== WFDC9 (Protein WFDC9), Homo sapiens ==

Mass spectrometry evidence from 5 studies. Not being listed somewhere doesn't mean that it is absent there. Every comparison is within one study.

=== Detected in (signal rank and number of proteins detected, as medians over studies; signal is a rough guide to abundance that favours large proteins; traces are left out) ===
semen | #430 of 1800 (1 study)
seminal plasma | #290 of 780 (1 study)
sperm | #680 of 4000 (5 studies, 380 to 960)